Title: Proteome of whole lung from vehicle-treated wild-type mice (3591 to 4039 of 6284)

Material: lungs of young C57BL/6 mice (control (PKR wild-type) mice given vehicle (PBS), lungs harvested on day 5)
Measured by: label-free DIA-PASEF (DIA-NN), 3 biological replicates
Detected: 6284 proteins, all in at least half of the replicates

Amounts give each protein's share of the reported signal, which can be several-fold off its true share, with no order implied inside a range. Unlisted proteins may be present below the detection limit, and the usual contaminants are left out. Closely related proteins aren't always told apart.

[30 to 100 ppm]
symbol,accession,protein_name
Abat,P61922,"4-aminobutyrate aminotransferase, mitochondrial"
Acsf3,Q3URE1,"Malonate--CoA ligase ACSF3, mitochondrial"
Acss2,Q9QXG4,"Acetyl-coenzyme A synthetase, cytoplasmic"
Adgrl3,Q80TS3,Adhesion G protein-coupled receptor L3
Adhfe1,Q8R0N6,"Hydroxyacid-oxoacid transhydrogenase, mitochondrial"
Adpgk,Q8VDL4,ADP-dependent glucokinase
Afap1l2,Q5DTU0,Actin filament-associated protein 1-like 2
Ak9,G3UYQ4,Adenylate kinase 9
Akt1,P31750,RAC-alpha serine/threonine-protein kinase
Aldoc,P05063,Fructose-bisphosphate aldolase C
Alkbh5,Q3TSG4,RNA demethylase ALKBH5
Amotl2,Q8K371,Angiomotin-like protein 2
Ampd2,Q9DBT5,AMP deaminase 2
Anapc1,P53995,Anaphase-promoting complex subunit 1
Angptl2,Q9R045,Angiopoietin-related protein 2
Anp32e,P97822,Acidic leucine-rich nuclear phosphoprotein 32 family member E
Apip,Q9WVQ5,Methylthioribulose-1-phosphate dehydratase
Araf,P04627,Serine/threonine-protein kinase A-Raf
Arhgap30,Q640N3,Rho GTPase-activating protein 30
Arhgap35,Q91YM2,Rho GTPase-activating protein 35
Arhgap5,P97393,Rho GTPase-activating protein 5
Arhgdib,Q61599,Rho GDP-dissociation inhibitor 2
Arhgef16,Q3U5C8,Rho guanine nucleotide exchange factor 16
Arhgef26,D3YYY8,Rho guanine nucleotide exchange factor (GEF) 26
Arhgef40,Q3UPH7,Rho guanine nucleotide exchange factor 40
Arih2,Q9Z1K6,E3 ubiquitin-protein ligase ARIH2
Armt1,A6H630,Damage-control phosphatase ARMT1
Atl2,Q6PA06,Atlastin-2
Atp6v1c2,Q99L60,V-type proton ATPase subunit C 2
Atp6v1d,P57746,V-type proton ATPase subunit D
Atp9a,O70228,Probable phospholipid-transporting ATPase IIA
Atxn2,O70305,Ataxin-2
Auh,Q9JLZ3,"Methylglutaconyl-CoA hydratase, mitochondrial"
Aup1,P70295,Lipid droplet-regulating VLDL assembly factor AUP1
Axl,Q00993,Tyrosine-protein kinase receptor UFO
B4galt1,P15535,"Beta-1,4-galactosyltransferase 1"
Bckdk,O55028,Branched-chain alpha-ketoacid dehydrogenase kinase
Bloc1s4,Q8VED2,Biogenesis of lysosome-related organelles complex 1 subunit 4
Bltp3b,A2RSJ4,Bridge-like lipid transfer protein family member 3B
Bpifa1,P97361,BPI fold-containing family A member 1
Bpifb1,Q61114,BPI fold-containing family B member 1
Brcc3,P46737,Lys-63-specific deubiquitinase BRCC36
Brd1,G5E8P1,Bromodomain-containing protein 1
Btaf1,E9QAE3,B-TFIID TATA-box binding protein associated factor 1
Bud31,Q6PGH1,Protein BUD31 homolog
Bzw1,Q9CQC6,eIF5-mimic protein 2
C8a,Q8K182,Complement component C8 alpha chain
C8g,Q8VCG4,Complement component C8 gamma chain
Cars2,Q8BYM8,"Probable cysteine--tRNA ligase, mitochondrial"
Cdc16,Q8R349,Cell division cycle protein 16 homolog
Cdh11,P55288,Cadherin-11
Cdk19,Q8BWD8,Cyclin-dependent kinase 19
Cdk5,P49615,Cyclin-dependent kinase 5
Cdkn2aip,Q8BI72,CDKN2A-interacting protein
Celf1,P28659,CUGBP Elav-like family member 1
Cep170b,Q80U49,Centrosomal protein of 170 kDa protein B
Cfap20,Q8BTU1,Cilia- and flagella-associated protein 20
Clasp1,Q80TV8,CLIP-associating protein 1
Cog1,Q9Z160,Conserved oligomeric Golgi complex subunit 1
Cog7,Q3UM29,Conserved oligomeric Golgi complex subunit 7
Commd9,Q8K2Q0,COMM domain-containing protein 9
Cops7a,Q9CZ04,COP9 signalosome complex subunit 7a
Coq6,Q8R1S0,"Ubiquinone biosynthesis monooxygenase COQ6, mitochondrial"
Cpb2,Q9JHH6,Carboxypeptidase B2
Ctps2,P70303,CTP synthase 2
Ctsa,P16675,Lysosomal protective protein
Cul7,Q8VE73,Cullin-7
Cyb5r1,Q9DB73,NADH-cytochrome b5 reductase 1
Cyp20a1,Q8BKE6,Cytochrome P450 20A1
Cys1,Q8R4T1,Cystin-1
Dapk1,Q80YE7,Death-associated protein kinase 1
Ddx39a,Q8VDW0,ATP-dependent RNA helicase DDX39A
Ddx47,Q9CWX9,Probable ATP-dependent RNA helicase DDX47
Dhodh,O35435,"Dihydroorotate dehydrogenase (quinone), mitochondrial"
Dip2c,E9PWR4,Disco interacting protein 2 homolog C
Dnajc10,Q9DC23,DnaJ homolog subfamily C member 10
Dock2,Q8C3J5,Dedicator of cytokinesis protein 2
Dtnbp1,Q91WZ8,Dysbindin
Dtymk,P97930,Thymidylate kinase
Eef1a2,P62631,Elongation factor 1-alpha 2
Efr3a,Q8BG67,Protein EFR3 homolog A
Eif3k,Q9DBZ5,Eukaryotic translation initiation factor 3 subunit K
Eif4ebp2,P70445,Eukaryotic translation initiation factor 4E-binding protein 2
Entpd2,O55026,Ectonucleoside triphosphate diphosphohydrolase 2
Erg,P81270,Transcriptional regulator ERG
Exoc3l4,Q6DIA2,Exocyst complex component 3-like protein 4
Exosc2,Q8VBV3,Exosome complex component RRP4
Fabp1,P12710,"Fatty acid-binding protein, liver"
Faf2,Q3TDN2,FAS-associated factor 2
Fam83h,Q148V8,Protein FAM83H
Fbln2,P37889,Fibulin-2
Fbxw8,Q8BIA4,F-box/WD repeat-containing protein 8
Fech,P22315,"Ferrochelatase, mitochondrial"
Fen1,P39749,Flap endonuclease 1
Fundc2,Q9D6K8,FUN14 domain-containing protein 2
Fxn,O35943,"Frataxin, mitochondrial"
Galt,Q03249,Galactose-1-phosphate uridylyltransferase
Ganc,Q8BVW0,Neutral alpha-glucosidase C
Gatad2b,Q8VHR5,Transcriptional repressor p66-beta
Gbf1,Q6DFZ1,Golgi-specific brefeldin A-resistance guanine nucleotide exchange factor 1
Gbp9,Q8BTS3,Guanylate-binding protein 9
Gle1,Q8R322,mRNA export factor GLE1
Gm12695,A2AGB2,Uncharacterized protein C1orf87 homolog
Gm4131,A0A140LJ24,Predicted gene 4131
Gnl1,P36916,Guanine nucleotide-binding protein-like 1
Gnpat,P98192,Dihydroxyacetone phosphate acyltransferase
Gnpda1,O88958,Glucosamine-6-phosphate deaminase 1
Gp5,O08742,Platelet glycoprotein V
Gpld1,O70362,Phosphatidylinositol-glycan-specific phospholipase D
Grap2,O89100,GRB2-related adaptor protein 2
Grb14,Q9JLM9,Growth factor receptor-bound protein 14
Gtf3c1,Q8K284,General transcription factor 3C polypeptide 1
H1-0,P10922,Histone H1.0
H2-Q4,Q8HWB2,"Histocompatibility 2, Q region locus 4"
Hbs1l,Q69ZS7,HBS1-like protein
Hcn4,O70507,Potassium/sodium hyperpolarization-activated cyclic nucleotide-gated channel 4
Hdac5,Q9Z2V6,Histone deacetylase 5
Hdac6,Q9Z2V5,Protein deacetylase HDAC6
Heatr1,G3X9B1,HEAT repeat-containing protein 1
Heatr5b,Q8C547,HEAT repeat-containing protein 5B
Heg1,E9Q7X6,Protein HEG homolog 1
Herc4,Q6PAV2,Probable E3 ubiquitin-protein ligase HERC4
Hscb,Q8K3A0,Iron-sulfur cluster co-chaperone protein HscB
Hykk,Q5U5V2,Hydroxylysine kinase
Igf2r,Q07113,Cation-independent mannose-6-phosphate receptor
Igfals,P70389,Insulin-like growth factor-binding protein complex acid labile subunit
Ikbkg,O88522,NF-kappa-B essential modulator
Isy1,Q69ZQ2,Pre-mRNA-splicing factor ISY1 homolog
Itch,Q8C863,E3 ubiquitin-protein ligase Itchy
Itga2b,Q9QUM0,Integrin alpha-IIb
Itm2b,O89051,Integral membrane protein 2B
Iws1,Q8C1D8,Protein IWS1 homolog
Kbtbd11,Q8BNW9,Kelch repeat and BTB domain-containing protein 11
Kctd7,Q8BJK1,BTB/POZ domain-containing protein KCTD7
Kifc3,O35231,Kinesin-like protein KIFC3
Klhl9,Q6ZPT1,Kelch-like protein 9
Kpna6,O35345,Importin subunit alpha-7
Ktn1,Q61595,Kinectin
Kyat3,Q71RI9,Kynurenine--oxoglutarate transaminase 3
L3mbtl3,Q8BLB7,Lethal(3)malignant brain tumor-like protein 3
Lcmt1,A2RTH5,Leucine carboxyl methyltransferase 1
Lgals3bp,Q07797,Galectin-3-binding protein
Lpin2,Q99PI5,Phosphatidate phosphatase LPIN2
Lrp2,A2ARV4,Low-density lipoprotein receptor-related protein 2
Lrrc40,Q9CRC8,Leucine-rich repeat-containing protein 40
Lsg1,Q3UM18,Large subunit GTPase 1 homolog
Lsm14a,Q8K2F8,Protein LSM14 homolog A
Mamdc2,Q8CG85,MAM domain-containing protein 2
Map2k2,Q63932,Dual specificity mitogen-activated protein kinase kinase 2
Map3k11,Q80XI6,Mitogen-activated protein kinase kinase kinase 11
Map3k6,Q9WTR2,Mitogen-activated protein kinase kinase kinase 6
Map7,O88735,Ensconsin
Mars2,Q499X9,"Methionine--tRNA ligase, mitochondrial"
Mast4,Q811L6,Microtubule-associated serine/threonine-protein kinase 4
Mat1a,Q91X83,S-adenosylmethionine synthase isoform type-1
Mcf2l,Q64096,Guanine nucleotide exchange factor DBS
Mcm2,P97310,DNA replication licensing factor MCM2
Meak7,Q8K0P3,MTOR-associated protein MEAK7
Med11,Q9D8C6,Mediator of RNA polymerase II transcription subunit 11
Med22,Q62276,Mediator of RNA polymerase II transcription subunit 22
Med30,Q9CQI9,Mediator of RNA polymerase II transcription subunit 30
Mef2d,Q63943,Myocyte-specific enhancer factor 2D
Mettl16,Q9CQG2,RNA N(6)-adenosine-methyltransferase METTL16
Mical2,Q8BML1,[F-actin]-monooxygenase MICAL2
Mindy2,Q6PDI6,Ubiquitin carboxyl-terminal hydrolase MINDY-2
Mlst8,Q9DCJ1,Target of rapamycin complex subunit LST8
Mov10,P23249,Putative helicase MOV-10
Mpdu1,Q9R0Q9,Mannose-P-dolichol utilization defect 1 protein
Mpz,P27573,Myelin protein P0
Mrc1,Q61830,Macrophage mannose receptor 1
Mroh1,E0CZ22,Maestro heat-like repeat-containing protein family member 1
Mrpl15,Q9CPR5,Large ribosomal subunit protein uL15m
Mrpl40,Q9Z2Q5,Large ribosomal subunit protein mL40
Mrps22,Q9CXW2,Small ribosomal subunit protein mS22
Mrps6,P58064,Small ribosomal subunit protein bS6m
Mta1,Q8K4B0,Metastasis-associated protein MTA1
Mtmr12,Q80TA6,Myotubularin-related protein 12
Mtr,A6H5Y3,Methionine synthase
Myo9b,Q9QY06,Unconventional myosin-IXb
Naa50,Q6PGB6,N-alpha-acetyltransferase 50
Nab1,Q61122,NGFI-A-binding protein 1
Nav2,E9Q842,Neuron navigator 2
Ncbp2,Q9CQ49,Nuclear cap-binding protein subunit 2
Ncf1,Q09014,Neutrophil cytosol factor 1
Nectin2,P32507,Nectin-2
Nipbl,Q6KCD5,Nipped-B-like protein
Nme5,Q99MH5,Nucleoside diphosphate kinase homolog 5
Nmt1,O70310,Glycylpeptide N-tetradecanoyltransferase 1
Nob1,Q8BW10,RNA-binding protein NOB1
Nosip,Q9D6T0,Nitric oxide synthase-interacting protein
Npr2,Q6VVW5,Atrial natriuretic peptide receptor 2
Nucks1,Q80XU3,Nuclear ubiquitous casein and cyclin-dependent kinase substrate 1
Oas1a,P11928,2'-5'-oligoadenylate synthase 1A
Osbpl8,B9EJ86,Oxysterol-binding protein-related protein 8
Osgep,Q8BWU5,tRNA N6-adenosine threonylcarbamoyltransferase
Pah,P16331,Phenylalanine-4-hydroxylase
Pals2,Q9JLB0,Protein PALS2
Parp10,Q8CIE4,Protein mono-ADP-ribosyltransferase PARP10
Parp12,Q8BZ20,Protein mono-ADP-ribosyltransferase PARP12
Pbxip1,Q3TVI8,Pre-B-cell leukemia transcription factor-interacting protein 1
Pcf11,G3X9Z4,Pre-mRNA cleavage complex 2 protein Pcf11
Pcm1,Q9R0L6,Pericentriolar material 1 protein
Pdcd4,Q61823,Programmed cell death protein 4
Pdp1,Q3UV70,"[Pyruvate dehydrogenase [acetyl-transferring]]-phosphatase 1, mitochondrial"
Pelp1,Q9DBD5,"Proline-, glutamic acid- and leucine-rich protein 1"
Pfdn1,Q9CWM4,Prefoldin subunit 1
Pfdn4,Q3UWL8,Prefoldin subunit 4
Pfdn5,Q9WU28,Prefoldin subunit 5
Phc2,Q9QWH1,Polyhomeotic-like protein 2
Pick1,Q62083,PRKCA-binding protein
Plin1,Q8CGN5,Perilipin-1
Polr2d,Q9D7M8,DNA-directed RNA polymerase II subunit RPB4
Polr2m,Q6P6I6,DNA-directed RNA polymerase II subunit GRINL1A
Ppil4,Q9CXG3,Peptidyl-prolyl cis-trans isomerase-like 4
Ppp4r2,Q0VGB7,Serine/threonine-protein phosphatase 4 regulatory subunit 2
Ppp6c,Q9CQR6,Serine/threonine-protein phosphatase 6 catalytic subunit
Ppt1,O88531,Palmitoyl-protein thioesterase 1
Prex2,Q3LAC4,"Phosphatidylinositol 3,4,5-trisphosphate-dependent Rac exchanger 2 protein"
Prpf39,Q8K2Z2,Pre-mRNA-processing factor 39
Prph,P15331,Peripherin
Prrc2a,Q7TSC1,Protein PRRC2A
Prrc2b,Q7TPM1,Protein PRRC2B
Ptpn14,Q62130,Tyrosine-protein phosphatase non-receptor type 14
Ptpn9,O35239,Tyrosine-protein phosphatase non-receptor type 9
Ptprd,Q64487,Receptor-type tyrosine-protein phosphatase delta
Ptrh2,Q8R2Y8,"Peptidyl-tRNA hydrolase 2, mitochondrial"
Pum2,Q80U58,Pumilio homolog 2
Pum3,Q8BKS9,Pumilio homolog 3
Pus1,Q9WU56,Pseudouridylate synthase 1 homolog
Pvr,Q8K094,Poliovirus receptor
Pym1,Q8CHP5,Partner of Y14 and mago
Rabgap1,A2AWA9,Rab GTPase-activating protein 1
Rad50,P70388,DNA repair protein RAD50
Ralgapa1,Q6GYP7,Ral GTPase-activating protein subunit alpha-1
Ralgapb,Q8BQZ4,Ral GTPase-activating protein subunit beta
Rap2c,Q8BU31,Ras-related protein Rap-2c
Rars2,Q3U186,"Probable arginine--tRNA ligase, mitochondrial"
Rasa1,E9PYG6,RAS p21 protein activator 1
Rasgrp2,Q9QUG9,RAS guanyl-releasing protein 2
Rassf8,Q8CJ96,Ras association domain-containing protein 8
Rbm42,Q91V81,RNA-binding protein 42
Rbm47,Q91WT8,RNA-binding protein 47
Rbm7,Q9CQT2,RNA-binding protein 7
Rbms3,Q8BWL5,"RNA-binding motif, single-stranded-interacting protein 3"
Rcor1,Q8CFE3,REST corepressor 1
Rexo2,Q9D8S4,"Oligoribonuclease, mitochondrial"
Rgl1,Q60695,Ral guanine nucleotide dissociation stimulator-like 1
Rit1,P70426,GTP-binding protein Rit1
Rpa1,Q8VEE4,Replication protein A 70 kDa DNA-binding subunit
Rpap3,Q9D706,RNA polymerase II-associated protein 3
Rpl14,Q9CR57,Large ribosomal subunit protein eL14
Rprd1a,Q8VDS4,Regulation of nuclear pre-mRNA domain-containing protein 1A
Rps6kb2,Q9Z1M4,Ribosomal protein S6 kinase beta-2
Rrp9,Q91WM3,U3 small nucleolar RNA-interacting protein 2
Rsph1,Q8VIG3,Radial spoke head 1 homolog
Rtkn,Q8C6B2,Rhotekin
Sars2,Q9JJL8,"Serine--tRNA ligase, mitochondrial"
Scarf2,P59222,Scavenger receptor class F member 2
Setdb1,O88974,Histone-lysine N-methyltransferase SETDB1
Sgpl1,Q8R0X7,Sphingosine-1-phosphate lyase 1
Sh2d3c,Q9QZS8,SH2 domain-containing protein 3C
Sh3d19,Q91X43,SH3 domain-containing protein 19
Shroom4,Q1W617,Protein Shroom4
Siae,P70665,Sialate O-acetylesterase
Sigirr,Q9JLZ8,Single Ig IL-1-related receptor
Slc25a22,Q9D6M3,Mitochondrial glutamate carrier 1
Slc9a6,A1L3P4,Sodium/hydrogen exchanger 6
Smarca2,Q6DIC0,SWI/SNF-related matrix-associated actin-dependent regulator of chromatin subfamily A member 2
Smarcc1,P97496,SWI/SNF complex subunit SMARCC1
Smarcd1,Q61466,SWI/SNF-related matrix-associated actin-dependent regulator of chromatin subfamily D member 1
Smpd2,O70572,Sphingomyelin phosphodiesterase 2
Smug1,Q6P5C5,Single-strand selective monofunctional uracil DNA glycosylase
Snapin,Q9Z266,SNARE-associated protein Snapin
Snx17,Q8BVL3,Sorting nexin-17
Snx21,Q3UR97,Sorting nexin-21
Sowahc,Q8C0J6,Ankyrin repeat domain-containing protein SOWAHC
Sptlc2,P97363,Serine palmitoyltransferase 2
Sqstm1,Q64337,Sequestosome-1
Stk39,Q9Z1W9,STE20/SPS1-related proline-alanine-rich protein kinase
Ston1,Q8CDJ8,Stonin-1
Stx3,Q64704,Syntaxin-3
Sub1,P11031,Activated RNA polymerase II transcriptional coactivator p15
Sumo1,P63166,Small ubiquitin-related modifier 1
Susd2,Q9DBX3,Sushi domain-containing protein 2
Syk,P48025,Tyrosine-protein kinase SYK
Synrg,Q5SV85,Synergin gamma
Taf5,Q8C092,Transcription initiation factor TFIID subunit 5
Tax1bp1,Q3UKC1,Tax1-binding protein 1 homolog
Tbc1d2,B1AVH7,TBC1 domain family member 2A
Tbc1d4,Q8BYJ6,TBC1 domain family member 4
Tbl1x,Q9QXE7,F-box-like/WD repeat-containing protein TBL1X
Tcof1,O08784,Treacle protein
Tek,Q02858,Angiopoietin-1 receptor
Telo2,Q9DC40,Telomere length regulation protein TEL2 homolog
Tep1,P97499,Telomerase protein component 1
Tes,P47226,Testin
Tfam,P40630,"Transcription factor A, mitochondrial"
Tfip11,Q9ERA6,Tuftelin-interacting protein 11
Timm29,Q8BGX2,Mitochondrial import inner membrane translocase subunit Tim29
Tle3,Q08122,Transducin-like enhancer protein 3
Tm9sf1,Q9DBU0,Transmembrane 9 superfamily member 1
Tmcc2,Q80W04,Transmembrane and coiled-coil domains protein 2
Tmem201,A2A8U2,Transmembrane protein 201
Tmem33,Q9CR67,Transmembrane protein 33
Tmem63b,Q3TWI9,Mechanosensitive cation channel TMEM63B
Tmsb4x,P20065,Thymosin beta-4
Tmx4,Q8C0L0,Thioredoxin-related transmembrane protein 4
Trappc11,B2RXC1,Trafficking protein particle complex subunit 11
Trappc12,Q8K2L8,Trafficking protein particle complex subunit 12
Trappc9,Q3U0M1,Trafficking protein particle complex subunit 9
Trim72,Q1XH17,Tripartite motif-containing protein 72
Trmt2a,Q8BNV1,tRNA (uracil-5-)-methyltransferase homolog A
Tsga10,Q6NY15,Testis-specific gene 10 protein
Ttc9c,Q810A3,Tetratricopeptide repeat protein 9C
Tubgcp3,P58854,Gamma-tubulin complex component 3
Uap1,Q91YN5,UDP-N-acetylhexosamine pyrophosphorylase
Ube2g1,P62254,Ubiquitin-conjugating enzyme E2 G1
Ube2g2,P60605,Ubiquitin-conjugating enzyme E2 G2
Ube3b,Q9ES34,Ubiquitin-protein ligase E3B
Ubr1,O70481,E3 ubiquitin-protein ligase UBR1
Ufc1,Q9CR09,Ubiquitin-fold modifier-conjugating enzyme 1
Vac14,Q80WQ2,Protein VAC14 homolog
Vamp7,P70280,Vesicle-associated membrane protein 7
Vcam1,P29533,Vascular cell adhesion protein 1
Vcpip1,Q8CDG3,Deubiquitinating protein VCPIP1
Vps13d,B1ART2,Vacuolar protein sorting 13D
Vps18,Q8R307,Vacuolar protein sorting-associated protein 18 homolog
Vps39,Q8R5L3,Vam6/Vps39-like protein
Wapl,Q65Z40,Wings apart-like protein homolog
Was,P70315,Actin nucleation-promoting factor WAS
Washc1,Q8VDD8,WASH complex subunit 1
Wdr43,Q6ZQL4,WD repeat-containing protein 43
Wdr90,Q6ZPG2,WD repeat-containing protein 90
Wrnip1,Q91XU0,ATPase WRNIP1
Wwox,Q91WL8,WW domain-containing oxidoreductase
Xiap,Q60989,E3 ubiquitin-protein ligase XIAP
Xrcc6,P23475,X-ray repair cross-complementing protein 6
Xrn1,P97789,5'-3' exoribonuclease 1
Zcchc8,Q9CYA6,Zinc finger CCHC domain-containing protein 8

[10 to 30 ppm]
gene,accession,description
Abcg2,Q7TMS5,Broad substrate specificity ATP-binding cassette transporter ABCG2
Acsm1,Q91VA0,"Acyl-coenzyme A synthetase ACSM1, mitochondrial"
Acy3,Q91XE4,N-acyl-aromatic-L-amino acid amidohydrolase (carboxylate-forming)
Adgrl2,Q8JZZ7,Adhesion G protein-coupled receptor L2
Angpt1,O08538,Angiopoietin-1
Arhgef5,E9Q7D5,Rho guanine nucleotide exchange factor 5
Arih1,Q9Z1K5,E3 ubiquitin-protein ligase ARIH1
Arnt,P53762,Aryl hydrocarbon receptor nuclear translocator
Arvcf,P98203,Splicing regulator ARVCF
Atad1,Q9D5T0,Outer mitochondrial transmembrane helix translocase
Atg5,Q99J83,Autophagy protein 5
Bcas3,Q8CCN5,BCAS3 microtubule associated cell migration factor
Bcl2l1,Q64373,Bcl-2-like protein 1
Bcs1l,Q9CZP5,Mitochondrial chaperone BCS1
Bzw2,Q91VK1,eIF5-mimic protein 1
Casp1,P29452,Caspase-1
Cep128,Q8BI22,Centrosomal protein of 128 kDa
Cert1,Q9EQG9,Ceramide transfer protein
Chka,O54804,Choline kinase alpha
Cnot7,Q60809,CCR4-NOT transcription complex subunit 7
Cog4,Q8R1U1,Conserved oligomeric Golgi complex subunit 4
Csgalnact2,Q8C1F4,Chondroitin sulfate N-acetylgalactosaminyltransferase 2
Dcaf11,Q91VU6,DDB1- and CUL4-associated factor 11
Dlgap4,B1AZP2,Disks large-associated protein 4
Dnajc28,Q8VCE1,DnaJ homolog subfamily C member 28
Eef1e1,Q9D1M4,Eukaryotic translation elongation factor 1 epsilon-1
Ehbp1l1,Q99MS7,EH domain-binding protein 1-like protein 1
Epm2aip1,Q8VEH5,EPM2A-interacting protein 1
F9,P16294,Coagulation factor IX
Fam3c,Q91VU0,Protein FAM3C
Fam98b,Q80VD1,Protein FAM98B
Fbxo6,Q9QZN4,F-box only protein 6
Fhl3,Q9R059,Four and a half LIM domains protein 3
Fmnl2,A2APV2,Formin-like protein 2
Gas6,Q61592,Growth arrest-specific protein 6
Gdpd1,Q9CRY7,Lysophospholipase D GDPD1
Golim4,Q8BXA1,Golgi integral membrane protein 4
Golph3l,Q8R088,Golgi phosphoprotein 3-like
Gosr2,O35166,Golgi SNAP receptor complex member 2
Heca,Q3V1N5,"Hdc homolog, cell cycle regulator"
Hycc1,Q6P9N1,Hyccin
Ift56,Q8BS45,Intraflagellar transport protein 56
Inpp5f,Q8CDA1,Phosphatidylinositide phosphatase SAC2
Itga7,Q61738,Integrin alpha-7
Kalrn,A2CG49,Kalirin
Kit,P05532,Mast/stem cell growth factor receptor Kit
Lgals8,Q9JL15,Galectin-8
Lrrc8a,Q80WG5,Volume-regulated anion channel subunit LRRC8A
Maff,O54791,Transcription factor MafF
Map4k2,Q61161,Mitogen-activated protein kinase kinase kinase kinase 2
Matn4,O89029,Matrilin-4
Mcm4,P49717,DNA replication licensing factor MCM4
Mib1,Q80SY4,E3 ubiquitin-protein ligase MIB1
Mindy1,Q76LS9,Ubiquitin carboxyl-terminal hydrolase MINDY-1
Mms19,Q9D071,MMS19 nucleotide excision repair protein homolog
Mocos,Q14CH1,Molybdenum cofactor sulfurase
Myct1,Q8R411,Myc target protein 1
Myd88,P22366,Myeloid differentiation primary response protein MyD88
Myo5c,E9Q1F5,Myosin VC
Ncor2,Q9WU42,Nuclear receptor corepressor 2
Nfatc2ip,O09130,NFATC2-interacting protein
Nfia,Q02780,Nuclear factor 1 A-type
Nfix,P70257,Nuclear factor 1 X-type
Nt5c3a,Q9D020,Cytosolic 5'-nucleotidase 3A
Osbpl1a,Q91XL9,Oxysterol-binding protein-related protein 1
Osbpl2,Q8BX94,Oxysterol-binding protein-related protein 2
Pacs2,Q3V3Q7,Phosphofurin acidic cluster sorting protein 2
Pcif1,P59114,mRNA (2'-O-methyladenosine-N(6)-)-methyltransferase
Plod2,Q9R0B9,"Procollagen-lysine,2-oxoglutarate 5-dioxygenase 2"
Pnpla8,Q8K1N1,Calcium-independent phospholipase A2-gamma
Polr1f,Q78WZ7,DNA-directed RNA polymerase I subunit RPA43
Ppp1cb,P62141,Serine/threonine-protein phosphatase PP1-beta catalytic subunit
Prmt5,Q8CIG8,Protein arginine N-methyltransferase 5
Pten,O08586,"Phosphatidylinositol 3,4,5-trisphosphate 3-phosphatase and dual-specificity protein phosphatase PTEN"
Ptprb,B2RU80,Receptor-type tyrosine-protein phosphatase beta
Rasal2,E9PW37,RAS protein activator like 2
Rasl12,Q08AT1,Ras-like protein family member 12
Rnf181,Q9CY62,E3 ubiquitin-protein ligase RNF181
RtcA,Q9D7H3,RNA 3'-terminal phosphate cyclase
Sipa1l3,G3X9J0,Signal-induced proliferation-associated 1-like protein 3
Skic3,F8VPK0,Superkiller complex protein 3
Slc27a1,Q60714,Long-chain fatty acid transport protein 1
Slc2a3,P32037,"Solute carrier family 2, facilitated glucose transporter member 3"
Slc39a8,Q91W10,Metal cation symporter ZIP8
Slc4a1ap,E9PX68,"Solute carrier family 4 (anion exchanger), member 1, adaptor protein"
Slc4a2,P13808,Anion exchange protein 2
Spint1,Q9R097,Kunitz-type protease inhibitor 1
Spock2,Q9ER58,Testican-2
Steap3,Q8CI59,Metalloreductase STEAP3
Stx17,Q9D0I4,Syntaxin-17
Suds3,Q8BR65,Sin3 histone deacetylase corepressor complex component SDS3
Sumf2,Q8BPG6,Inactive C-alpha-formylglycine-generating enzyme 2
Tbl3,Q8C4J7,Transducin beta-like protein 3
Tgtp2/Tgtp1,Q3T9E4,T-cell-specific guanine nucleotide triphosphate-binding protein 2
Thoc3,Q8VE80,THO complex subunit 3
Tigar,Q8BZA9,"Fructose-2,6-bisphosphatase TIGAR"
Tmem245,B1AZA5,Transmembrane protein 245
Tnip1,Q9WUU8,TNFAIP3-interacting protein 1
Top1,Q04750,DNA topoisomerase 1
Top3b,Q9Z321,DNA topoisomerase 3-beta-1
Trim21,Q62191,E3 ubiquitin-protein ligase TRIM21
Tsr1,Q5SWD9,Pre-rRNA-processing protein TSR1 homolog
Ube4a,E9Q735,Ubiquitin conjugation factor E4 A
Ube4b,Q9ES00,Ubiquitin conjugation factor E4 B
Uxt,Q9WTZ0,Protein UXT
Wbp2,P97765,WW domain-binding protein 2
Xpo4,Q9ESJ0,Exportin-4
Yeats4,Q9CR11,YEATS domain-containing protein 4
Zc3h13,E9Q784,Zinc finger CCCH domain-containing protein 13
Znf598,Q80YR4,E3 ubiquitin-protein ligase ZNF598